## KH homology domain-containing protein 4 (Khdc4), Rattus norvegicus [F1LM38]

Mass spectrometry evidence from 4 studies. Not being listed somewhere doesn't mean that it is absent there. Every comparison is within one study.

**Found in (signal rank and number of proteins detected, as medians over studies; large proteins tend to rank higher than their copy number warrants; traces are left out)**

  spinal cord — no. 4300 of 7100 (1 study)
  INS-1E cells — no. 5800 of 10000 (1 study)
  neurointermediate lobe of pituitary — no. 5100 of 7800 (1 study)
  heart primordium — no. 5000 of 7200 (1 study)